**Chlorocebus sabaeus RBM25 – RNA binding motif protein 25 [A0A0D9RK24]**

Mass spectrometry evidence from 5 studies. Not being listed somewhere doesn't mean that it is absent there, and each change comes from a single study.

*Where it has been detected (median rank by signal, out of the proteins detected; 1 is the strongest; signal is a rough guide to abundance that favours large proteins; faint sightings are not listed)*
• Vero E6 cells [rank 970 of 5100 (2 studies, 280 to 1700)]
• Vero E6 cells (Chlorocebus sabaeus with Severe acute respiratory syndrome coronavirus 2) [rank 1100 of 4300 (4 studies, 390 to 1500)]
• COS-7 cells [rank 1600 of 7900 (1 study)]